## Proximity partners of KRAS G12D in human A549 lung adenocarcinoma cells

KRAS with the oncogenic G12D substitution, which impairs GTP hydrolysis and keeps the protein active, was fused to the fast biotin ligase PhastID. Biotin-tagged neighbours were pulled down with streptavidin and compared against a ligase control without a bait. KRAS is tethered to the inner plasma membrane, where it activates RAF–MEK–ERK and other pathways.

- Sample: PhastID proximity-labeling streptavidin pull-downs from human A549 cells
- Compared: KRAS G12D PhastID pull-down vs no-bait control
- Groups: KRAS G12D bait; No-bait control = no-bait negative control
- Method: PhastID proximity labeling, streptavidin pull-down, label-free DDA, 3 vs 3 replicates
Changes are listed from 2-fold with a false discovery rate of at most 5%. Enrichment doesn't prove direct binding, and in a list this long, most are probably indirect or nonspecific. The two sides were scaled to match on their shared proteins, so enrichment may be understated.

Of 770 proteins tested, 321 were enriched.

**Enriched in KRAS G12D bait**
Amino acid transporter heavy chain SLC3A2 (SLC3A2): 1800x; GTPase KRas (KRAS/HRAS/NRAS): 690x; Receptor-type tyrosine-protein phosphatase gamma (PTPRG): 650x; Roundabout homolog 1 (ROBO1): 620x; Zinc transporter ZIP10 (SLC39A10): 410x; AP-2 complex subunit alpha-2 (AP2A2): 390x; Ephrin type-A receptor 2 (EPHA2): 360x; Integrin beta-1 (ITGB1): 360x; Leucine-zipper-like transcriptional regulator 1 (LZTR1): 360x; Discoidin, CUB and LCCL domain-containing protein 1 (DCBLD1): 290x; HLA class I histocompatibility antigen, A alpha chain (HLA-A): 200x; Choline/ethanolamine transporter FLVCR1 (FLVCR1): 200x; Neutral amino acid transporter B(0) (SLC1A5): 200x; AP-2 complex subunit alpha-1 (AP2A1): 180x; NADH dehydrogenase [ubiquinone] 1 alpha subcomplex assembly factor 2 (NDUFAF2): 150x; Immunoglobulin superfamily member 3 (IGSF3): 150x; Ras-related protein Rab-23 (RAB23): 140x; Leucine-rich repeat protein SHOC-2 (SHOC2): 140x; Dystroglycan 1 (DAG1): 140x; TBC1 domain family member 10A (TBC1D10A): 130x; Septin-10 (SEPTIN10): 130x.
Plakophilin-4 (PKP4): 130x; Leucyl-cystinyl aminopeptidase (LNPEP): 120x; Liprin-beta-1 (PPFIBP1): 120x; Capping protein, Arp2/3 and myosin-I linker protein 2 (CARMIL2): 120x; Large neutral amino acids transporter small subunit 1 (SLC7A5): 110x; Sodium bicarbonate cotransporter 3 (SLC4A7): 110x; Serine/threonine-protein kinase mTOR (MTOR): 110x; Band 4.1-like protein 5 (EPB41L5): 110x; Liprin-alpha-1 (PPFIA1): 110x; CD99 antigen (CD99): 110x; Cell surface glycoprotein MUC18 (MCAM): 110x; Protein FAM83B (FAM83B): 98x; Hamartin (TSC1): 97x; Propionyl-CoA carboxylase alpha chain, mitochondrial (PCCA): 97x; Monocarboxylate transporter 1 (SLC16A1): 96x; Sprouty-related, EVH1 domain-containing protein 2 (SPRED2): 95x; Ephrin-B2 (EFNB2): 95x; Sodium-coupled neutral amino acid symporter 1 (SLC38A1): 92x; SH3 domain-binding protein 4 (SH3BP4): 89x; Receptor tyrosine-protein kinase erbB-2 (ERBB2): 88x; Junctional adhesion molecule C (JAM3): 87x.
Actin-binding protein WASF2 (WASF2): 87x; Sodium/potassium-transporting ATPase subunit alpha-1 (ATP1A1): 84x; Band 4.1-like protein 2 (EPB41L2): 83x; Nectin-3 (NECTIN3): 83x; Desmoglein-2 (DSG2): 81x; Synaptosomal-associated protein 23 (SNAP23): 77x; Catenin beta-1 (CTNNB1): 74x; A-kinase anchor protein 12 (AKAP12): 70x; Epidermal growth factor receptor (EGFR): 70x; Spectrin beta chain, non-erythrocytic 2 (SPTBN2): 67x; Cdc42 effector protein 1 (CDC42EP1): 61x; RAF proto-oncogene serine/threonine-protein kinase (RAF1): 60x; Plasma membrane calcium-transporting ATPase 1 (ATP2B1): 58x; Neurogenic locus notch homolog protein 1 (NOTCH1): 55x; Kin of IRRE-like protein 1 (KIRREL1): 54x; Ephrin-B1 (EFNB1): 53x; Epsin-2 (EPN2): 50x; Coiled-coil domain-containing protein 8 (CCDC8): 50x; Protein sprouty homolog 4 (SPRY4): 50x; Tyrosine-protein kinase Yes (YES1): 50x; TBC1 domain family member 12 (TBC1D12): 49x.
Actin filament-associated protein 1-like 2 (AFAP1L2): 49x; Transferrin receptor protein 1 (TFRC): 49x; Cdc42 effector protein 4 (CDC42EP4): 48x; FERM domain-containing protein 6 (FRMD6): 48x; Rapamycin-insensitive companion of mTOR (RICTOR): 46x; Misshapen-like kinase 1 (MINK1): 46x; Equilibrative nucleoside transporter 1 (SLC29A1): 45x; Sodium-coupled neutral amino acid symporter 2 (SLC38A2): 45x; Solute carrier family 12 member 2 (SLC12A2): 44x; Septin-7 (SEPTIN7): 44x; Dyslexia-associated protein KIAA0319-like protein (KIAA0319L): 43x; Palmitoyltransferase ZDHHC20 (ZDHHC20): 43x; Acetyl-CoA carboxylase 2 (ACACB): 42x; Serine/threonine-protein kinase N2 (PKN2): 42x; Myelin protein zero-like protein 1 (MPZL1): 41x; HLA class I histocompatibility antigen, C alpha chain (HLA-C): 39x; Elongator complex protein 4 (ELP4): 38x; Epsin-1 (EPN1): 38x; Cell division cycle protein 27 homolog (CDC27): 37x; Integrin alpha-6 (ITGA6): 36x; Tyrosine-protein phosphatase non-receptor type 3 (PTPN3): 36x.
Mitogen-activated protein kinase kinase kinase kinase 2 (MAP4K2): 35x; Ras-related protein Rab-1A (RAB1A): 35x; Synaptobrevin homolog YKT6 (YKT6): 34x; C2 domain-containing protein 2 (C2CD2): 34x; Protein XRP2 (RP2): 33x; Serine/threonine-protein kinase MRCK alpha (CDC42BPA): 32x; 26S proteasome regulatory subunit 4 (PSMC1): 32x; Nascent polypeptide-associated complex subunit alpha, muscle-specific form (NACA): 31x; Coxsackievirus and adenovirus receptor (CXADR): 31x; Lethal(2) giant larvae protein homolog 1 (LLGL1): 31x; Serine/threonine-protein kinase B-raf (BRAF): 30x; Phosphatidylinositol 4-phosphate 5-kinase type-1 alpha (PIP5K1A/PIPSL): 30x; Ras-related protein Ral-A (RALA): 29x; Nectin-2 (NECTIN2): 29x; Serine/threonine-protein kinase 10 (STK10): 28x; Myristoylated alanine-rich C-kinase substrate (MARCKS): 28x; Neurogenic locus notch homolog protein 2 (NOTCH2): 27x; Synaptotagmin-like protein 4 (SYTL4): 27x; ATP-binding cassette sub-family C member 5 (ABCC5): 27x; Vesicle-associated membrane protein 3 (VAMP3): 27x; Occludin (OCLN): 27x.
Metal transporter CNNM4 (CNNM4): 27x; Rho GTPase-activating protein 29 (ARHGAP29): 26x; Retinoic acid-induced protein 3 (GPRC5A): 26x; TBC1 domain family member 10B (TBC1D10B): 25x; Disintegrin and metalloproteinase domain-containing protein 9 (ADAM9): 25x; Ankyrin repeat domain-containing protein SOWAHC (SOWAHC): 24x; Rho GTPase-activating protein 32 (ARHGAP32): 23x; Vesicle-associated membrane protein 2 (VAMP2): 23x; Integrin alpha-4 (ITGA4): 22x; Ras-related protein Rab-7a (RAB7A): 22x; WD repeat-containing protein 20 (WDR20): 22x; Protein FAM171A1 (FAM171A1): 22x; MAGUK p55 subfamily member 7 (MPP7): 21x; Rhotekin-2 (RTKN2): 21x; Rho GTPase-activating protein 39 (ARHGAP39): 21x; Neuroblast differentiation-associated protein AHNAK (AHNAK): 21x; Pyruvate carboxylase, mitochondrial (PC): 21x; Cyclin-dependent kinase 14 (CDK14): 21x; Spartin (SPART): 20x; G-protein coupled receptor family C group 5 member C (GPRC5C): 20x; Rho GTPase-activating protein 31 (ARHGAP31): 20x.
Small ribosomal subunit protein mS40 (MRPS18B): 20x; Beta-adducin (ADD2): 19x; Inactive tyrosine-protein kinase PEAK1 (PEAK1): 19x; Mitogen-activated protein kinase kinase kinase kinase 4 (MAP4K4): 19x; Lipopolysaccharide-responsive and beige-like anchor protein (LRBA): 19x; Fermitin family homolog 1 (FERMT1): 18x; Protein 4.1 (EPB41): 18x; EH domain-containing protein 1 (EHD1): 17x; Cytoplasmic FMR1-interacting protein 1 (CYFIP1/CYFIP2): 17x; Ragulator complex protein LAMTOR1 (LAMTOR1): 17x; PHD finger protein 23 (PHF23): 17x; Protein numb homolog (NUMB): 17x; Intermembrane lipid transfer protein VPS13C (VPS13C): 17x; Fermitin family homolog 2 (FERMT2): 17x; Synaptosomal-associated protein 47 (SNAP47): 16x; Plasma membrane calcium-transporting ATPase 4 (ATP2B4): 16x; Cdc42 effector protein 2 (CDC42EP2): 15x; Unconventional myosin-XVIIIa (MYO18A): 15x; UV-stimulated scaffold protein A (UVSSA): 15x; Tyrosine-protein phosphatase non-receptor type 13 (PTPN13): 15x; Protein AHNAK2 (AHNAK2): 15x.
BAR/IMD domain-containing adapter protein 2 (BAIAP2): 15x; BAR/IMD domain-containing adapter protein 2-like 1 (BAIAP2L1): 15x; Cation-independent mannose-6-phosphate receptor (IGF2R): 15x; ADP-ribosylation factor 1 (ARF1/ARF3): 14x; Cysteine protease ATG4C (ATG4C): 14x; Disks large homolog 1 (DLG1): 14x; Microtubule-actin cross-linking factor 1, isoforms 6/7 (MACF1): 14x; Ras GTPase-activating protein nGAP (RASAL2): 14x; Ras-related protein Rab-6A (RAB6A/RAB6B): 13x; Rho family-interacting cell polarization regulator 1 (RIPOR1): 13x; Rho GTPase-activating protein 21 (ARHGAP21): 13x; Protein PALS2 (PALS2): 13x; Protein scribble homolog (SCRIB): 13x; Sarcoplasmic/endoplasmic reticulum calcium ATPase 2 (ATP2A2/ATP2A3/ATP2A1): 13x; Phosphofurin acidic cluster sorting protein 1 (PACS1): 12x; StAR-related lipid transfer protein 3 (STARD3): 12x; Ras-related protein Rap-1b (RAP1B/RAP1A/RAP1BL): 12x; Brain acid soluble protein 1 (BASP1): 12x; 14-3-3 protein zeta/delta (YWHAZ): 12x; Girdin (CCDC88A): 12x; Protein Wiz (WIZ): 12x.
Band 4.1-like protein 3 (EPB41L3): 11x; Metalloreductase STEAP3 (STEAP3): 11x; Desmocollin-2 (DSC2): 10x; Proto-oncogene tyrosine-protein kinase Src (SRC): 10x; Ras-related protein Rab-27A (RAB27A): 10x; Putative uncharacterized protein MYH16 (MYH16): 10x; Palmitoyltransferase ZDHHC5 (ZDHHC5): 10x; Phosphatase and actin regulator 4 (PHACTR4): 9.6x; Gamma-adducin (ADD3): 9.1x; Syntaxin-binding protein 5 (STXBP5): 9x; Protein TANC1 (TANC1): 9x; Partitioning defective 3 homolog (PARD3): 8.8x; Rap guanine nucleotide exchange factor 6 (RAPGEF6): 8.4x; Transitional endoplasmic reticulum ATPase (VCP): 8.4x; Catenin delta-1 (CTNND1): 8.4x; Metal transporter CNNM3 (CNNM3): 8.3x; Cytochrome c (CYCS): 7.4x; Golgi apparatus protein 1 (GLG1): 7.3x; 14-3-3 protein epsilon (YWHAE): 7.2x; Carboxypeptidase D (CPD): 6.8x; Metal transporter CNNM2 (CNNM2): 6.8x.
Dexamethasone-induced Ras-related protein 1 (RASD1): 6.7x; Tyrosine-protein kinase ABL2 (ABL2): 6.7x; PH and SEC7 domain-containing protein 3 (PSD3): 6.7x; EH domain-binding protein 1 (EHBP1): 6.7x; E3 ubiquitin-protein ligase TRIP12 (TRIP12): 6.6x; Serine/threonine-protein kinase MARK2 (MARK2): 6.6x; Small ribosomal subunit protein uS14 (RPS29): 6.3x; Erbin (ERBIN): 6.2x; Casein kinase I isoform gamma-3 (CSNK1G3): 6.1x; Ubiquitin-ribosomal protein eS31 fusion protein (RPS27A/UBA52/UBB/…): 6x; A-kinase anchor protein 6 (AKAP6): 5.9x; Extended synaptotagmin-2 (ESYT2): 5.9x; Cdc42 effector protein 3 (CDC42EP3): 5.8x; C2 calcium-dependent domain-containing protein 4C (C2CD4C): 5.7x; SH2/SH3 adapter protein NCK1 (NCK1): 5.7x; T-complex protein 1 subunit gamma (CCT3): 5.5x; Cell division cycle-associated protein 3 (CDCA3): 5.5x; Sorting nexin-33 (SNX33): 5.5x; 14-3-3 protein beta/alpha (YWHAB): 5.2x; MICOS complex subunit MIC19 (CHCHD3): 5.2x; Syntaxin-6 (STX6): 5.2x.
Alpha-adducin (ADD1): 5.2x; NHS-like protein 2 (NHSL2): 5.1x; Nuclear receptor coactivator 7 (NCOA7): 5x; Phosphoglycerate kinase 1 (PGK1/PGK2): 5x; Rho guanine nucleotide exchange factor 6 (ARHGEF6): 4.9x; Fibroblast growth factor receptor substrate 2 (FRS2): 4.9x; Protein FAM171A2 (FAM171A2): 4.8x; Protein kinase C and casein kinase substrate in neurons protein 2 (PACSIN2): 4.8x; Band 4.1-like protein 1 (EPB41L1): 4.7x; Myotubularin-related protein 12 (MTMR12): 4.7x; MAP/microtubule affinity-regulating kinase 3 (MARK3): 4.7x; Fructose-bisphosphate aldolase A (ALDOA): 4.7x; PALM2-AKAP2 fusion protein (PALM2AKAP2): 4.6x; SH2 domain-containing adapter protein B (SHB): 4.5x; Glyceraldehyde-3-phosphate dehydrogenase (GAPDH): 4.5x; Putative ribosomal protein uL10-like (RPLP0P6/RPLP0): 4.5x; Large ribosomal subunit protein eL38 (RPL38): 4.4x; Merlin (NF2): 4.2x; Protein NDRG1 (NDRG1): 4.1x; Prohibitin-2 (PHB2): 4x; Protein Niban 2 (NIBAN2): 4x.
OTU domain-containing protein 7B (OTUD7B): 3.9x; ADP/ATP translocase 2 (SLC25A5): 3.9x; GTP-binding nuclear protein Ran (RAN): 3.6x; Triosephosphate isomerase (TPI1): 3.5x; Cytoplasmic protein NCK2 (NCK2): 3.4x; Rho GDP-dissociation inhibitor 1 (ARHGDIA): 3.4x; Synaptosomal-associated protein 29 (SNAP29): 3.3x; Formin-binding protein 1 (FNBP1): 3.3x; Rho GTPase-activating protein 12 (ARHGAP12): 3.2x; Protein cordon-bleu (COBL): 3.2x; 55 kDa erythrocyte membrane protein (MPP1): 3.2x; Secretory carrier-associated membrane protein 1 (SCAMP1): 3.1x; 182 kDa tankyrase-1-binding protein (TNKS1BP1): 3.1x; Transmembrane protein 263 (TMEM263): 3x; Ezrin (EZR): 3x; Tubby protein homolog (TUB): 3x; Rab11 family-interacting protein 1 (RAB11FIP1): 2.7x; EH domain-binding protein 1-like protein 1 (EHBP1L1): 2.7x; Sorting nexin-3 (SNX3/SNX12): 2.7x; Spectrin beta chain, non-erythrocytic 1 (SPTBN1): 2.5x; Desmoplakin (DSP): 2.5x.
STE20-like serine/threonine-protein kinase (SLK): 2.5x; Cilia- and flagella-associated protein 36 (CFAP36): 2.5x; Rab11 family-interacting protein 5 (RAB11FIP5): 2.5x; Maspardin (SPG21): 2.4x; Extended synaptotagmin-1 (ESYT1): 2.4x; Tumor protein D54 (TPD52L2): 2.4x; Sorting nexin-17 (SNX17): 2.3x; Keratin, type II cytoskeletal 8 (KRT8): 2.3x; TRAF2 and NCK-interacting protein kinase (TNIK): 2.3x; GRB2-associated-binding protein 1 (GAB1): 2.3x; T-complex protein 1 subunit eta (CCT7): 2.2x; Zinc finger FYVE domain-containing protein 16 (ZFYVE16): 2.2x; Anthrax toxin receptor 2 (ANTXR2): 2.1x; Sorting nexin-1 (SNX1): 2.1x.

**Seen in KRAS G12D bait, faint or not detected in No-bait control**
Proton-coupled zinc antiporter SLC30A1 (SLC30A1): 3/3 replicates; Ras-related protein Rab-35 (RAB35): 3/3 replicates; Lipolysis-stimulated lipoprotein receptor (LSR): 3/3 replicates; ADP-ribosylation factor 6 (ARF6): 3/3 replicates; Discoidin, CUB and LCCL domain-containing protein 2 (DCBLD2): 3/3 replicates; Solute carrier family 12 member 7 (SLC12A7): 3/3 replicates; Ras-associating and dilute domain-containing protein (RADIL): 3/3 replicates; Voltage-dependent calcium channel beta subunit-associated regulatory protein (CBARP): 3/3 replicates; Leucine-rich repeat transmembrane protein FLRT2 (FLRT2): 3/3 replicates; Solute carrier family 2, facilitated glucose transporter member 3 (SLC2A3/SLC2A14): 3/3 replicates; Peripheral plasma membrane protein CASK (CASK): 3/3 replicates; Tumor necrosis factor receptor superfamily member 10A (TNFRSF10A): 3/3 replicates; Reduced folate transporter (SLC19A1): 3/3 replicates; Tyrosine-protein kinase Lyn (LYN): 3/3 replicates; Solute carrier family 2, facilitated glucose transporter member 1 (SLC2A1): 3/3 replicates; CD276 antigen (CD276): 3/3 replicates; Metal cation symporter ZIP14 (SLC39A14): 3/3 replicates; Stomatin (STOM): 3/3 replicates.
Receptor-type tyrosine-protein phosphatase eta (PTPRJ): 3/3 replicates; High affinity cationic amino acid transporter 1 (SLC7A1): 3/3 replicates; Septin-8 (SEPTIN8): 3/3 replicates; ADP-ribosylation factor-like protein 13B (ARL13B): 3/3 replicates; Sodium-dependent multivitamin transporter (SLC5A6): 3/3 replicates; VWFA and cache domain-containing protein 1 (CACHD1): 3/3 replicates; Syntaxin-3 (STX3): 3/3 replicates; Natural cytotoxicity triggering receptor 3 ligand 1 (NCR3LG1): 3/3 replicates; Junctional adhesion molecule A (F11R): 3/3 replicates; HLA class I histocompatibility antigen, B alpha chain (HLA-B): 3/3 replicates; Solute carrier family 23 member 2 (SLC23A2): 3/3 replicates; Sulfate transporter (SLC26A2): 3/3 replicates; RELT-like protein 1 (RELL1): 3/3 replicates; Ephrin type-B receptor 2 (EPHB2): 3/3 replicates; Leucine zipper putative tumor suppressor 1 (LZTS1): 3/3 replicates; Sodium-dependent phosphate transporter 1 (SLC20A1): 3/3 replicates; Protein sprouty homolog 1 (SPRY1): 3/3 replicates; Polyamine-transporting ATPase 13A3 (ATP13A3): 3/3 replicates.
LLGL scribble cell polarity complex component 2 (LLGL2): 3/3 replicates; Ral guanine nucleotide dissociation stimulator (RALGDS): 3/3 replicates; Protein sprouty homolog 2 (SPRY2): 3/3 replicates; Sodium/myo-inositol cotransporter (SLC5A3): 3/3 replicates; Neurogenic locus notch homolog protein 3 (NOTCH3): 3/3 replicates; Syndecan-4 (SDC4): 3/3 replicates; Uveal autoantigen with coiled-coil domains and ankyrin repeats (UACA): 3/3 replicates; TBC1 domain family member 14 (TBC1D14): 3/3 replicates; Volume-regulated anion channel subunit LRRC8A (LRRC8A): 3/3 replicates; CD166 antigen (ALCAM): 3/3 replicates; Suppressor of cytokine signaling 6 (SOCS6): 3/3 replicates; Raftlin (RFTN1): 3/3 replicates; Gap junction alpha-1 protein (GJA1): 3/3 replicates; Sodium- and chloride-dependent taurine transporter (SLC6A6): 3/3 replicates; Solute carrier family 12 member 6 (SLC12A6/SLC12A4/SLC12A5): 3/3 replicates; Tyrosine-protein phosphatase non-receptor type 14 (PTPN14): 3/3 replicates; Protein FAM234A (FAM234A): 3/3 replicates; G protein-regulated inducer of neurite outgrowth 1 (GPRIN1): 3/3 replicates.
Anoctamin-6 (ANO6): 3/3 replicates.

Most enriched proteins are plasma-membrane or endocytic components, including both AP-2 alpha subunits of the clathrin adaptor, amino-acid transporters and EPHA2. SHOC2 and LZTR1, which regulate RAS signalling and turnover, and the kinase SRC are also enriched. Proximity labelling reports neighbours, not only direct binders.